# GCLC Glutamate--cysteine ligase in Sus scrofa

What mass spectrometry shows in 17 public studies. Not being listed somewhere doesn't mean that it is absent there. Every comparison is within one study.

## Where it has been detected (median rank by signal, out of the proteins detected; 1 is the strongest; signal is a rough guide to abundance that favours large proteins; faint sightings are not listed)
- pancreatic ductal organoids [rank 660 of 8300 (1 study)]
- granulosa cells [rank 650 of 3700 (2 studies, 180 to 1100)]
- endometrium [rank 960 of 5100 (1 study)]
- duodenum [rank 920 of 3500 (1 study)]
- kidney [rank 1000 of 3300 (1 study)]
- liver [rank 1100 of 3700 (2 studies, 530 to 1700)]
- caudate nucleus [rank 1300 of 5100 (1 study)]
- cerebral cortex [rank 1300 of 4600 (1 study)]
- lung [rank 1700 of 6100 (1 study)]
- stomach pylorus [rank 1200 of 3000 (1 study)]
- lung [rank 1700 of 4600 (1 study)]
- cecum [rank 1600 of 3500 (1 study)]
- stomach fundus [rank 1500 of 2400 (1 study)]
- pancreas [rank 2900 of 6900 (1 study)]
- anterior pituitary cells [rank 2900 of 6400 (1 study)]
- peripheral blood mononuclear cells [rank 2000 of 2800 (1 study)]
- right atrium [rank 3400 of 5200 (1 study)]
- left atrium [rank 3500 of 5200 (1 study)]

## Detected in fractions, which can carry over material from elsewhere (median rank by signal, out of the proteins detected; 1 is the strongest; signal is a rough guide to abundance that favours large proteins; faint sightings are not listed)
- liver, cytosol [rank 180 of 1300 (1 study)]

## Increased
- abdominal sepsis with early APRV vs sham laparotomy [blood plasma of female Yorkshire pigs depleted of abundant proteins, 36 h into the experiment]: 4.1-fold (n=4)